Danio rerio tmtc3, Protein O-mannosyl-transferase TMTC3

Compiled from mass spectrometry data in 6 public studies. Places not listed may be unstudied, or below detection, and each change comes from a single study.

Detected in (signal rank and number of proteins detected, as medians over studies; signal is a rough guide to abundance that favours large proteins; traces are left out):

• PAC2 cells — rank 2200 of 6400 (1 study)
• sperm — rank 2300 of 4700 (1 study)
• larval trunk — rank 3300 of 5700 (1 study)
• embryo — rank 3400 of 5700 (2 studies, 1900 to 4900)
• liver — rank 3300 of 5200 (1 study)

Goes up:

• day 28 (late stationary phase) vs day 4 (early exponential phase), in zebrafish PAC2 embryonic cell line cultured cells: 1.6-fold (n=3)
• day 18 (early stationary phase) vs day 7 (mid-exponential phase), in zebrafish PAC2 embryonic cell line cultured cells: 1.5-fold (n=3)